**LDBPK_261200 – Uncharacterized protein in Leishmania donovani**

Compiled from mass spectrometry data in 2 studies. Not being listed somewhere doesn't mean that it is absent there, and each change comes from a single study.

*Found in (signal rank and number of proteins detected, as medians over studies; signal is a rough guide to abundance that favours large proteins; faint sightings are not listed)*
- cultured cells — #1600 of 5800 (2 studies, 1500 to 1800)

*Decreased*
- 24 h putrescine starvation vs putrescine-supplemented 0 h [Leishmania donovani ornithine decarboxylase deletion (del-odc) promastigotes]: 1.3x (n=3)
- 48 h putrescine starvation vs putrescine-supplemented 0 h [Leishmania donovani ornithine decarboxylase deletion (del-odc) promastigotes]: 1.6x (n=3)